## Bos taurus EIF3B Eukaryotic translation initiation factor 3 subunit B

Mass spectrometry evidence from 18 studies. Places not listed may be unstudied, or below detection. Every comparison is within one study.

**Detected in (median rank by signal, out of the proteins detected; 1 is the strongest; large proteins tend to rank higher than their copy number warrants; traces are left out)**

* granulosa cells — no. 340 of 4100 (1 study)
* rumen epithelium — no. 310 of 3000 (1 study)
* MDBK cells — no. 380 of 3100 (1 study)
* MDBK cells (Bos taurus with Caprine alphaherpesvirus 1) — no. 390 of 3100 (1 study)
* blastocyst — no. 360 of 2200 (2 studies, 290 to 430)
* peripheral blood lymphocytes — no. 360 of 1900 (1 study)
* arcuate nucleus — no. 620 of 4300 (1 study)
* submandibular gland — no. 560 of 3100 (1 study)
* anterior pituitary — no. 660 of 3800 (1 study)
* corpus luteum — no. 490 of 1700 (1 study)
* kidney — no. 1000 of 5200 (1 study)
* testis — no. 970 of 4400 (1 study)
* myoblasts — no. 1000 of 4800 (1 study)
* cumulus cells — no. 800 of 2100 (1 study)
* endometrial epithelial cells — no. 760 of 1700 (1 study)
* milk somatic cells — no. 1000 of 1500 (1 study)
* soft palate epithelial cells (Bos taurus with Foot-and-mouth disease virus) — no. 1300 of 2400 (1 study)

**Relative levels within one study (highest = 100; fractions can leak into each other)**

* blastocyst 100, 8-12 cell embryo 16, 4-6 cell embryo 16

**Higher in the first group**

* blastocyst vs 8-12 cell stage, in pools of 4 in vivo-developed embryos from Holstein donor cows: 5.9× (n=4)

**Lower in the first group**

* estrous cycle day 8-12 vs day 5-7, in corpus luteum of German Fleckvieh dairy cows: 2.1× (n=8)
* pregnancy month >7 vs month 1-2, in corpus luteum of German Fleckvieh dairy cows: 2.1× (n=8)
* conventional differentiation medium vs undifferentiated myoblasts in myoblast medium, in primary bovine myoblast lines derived from skeletal muscle and expanded in culture: 1.6× (n=2)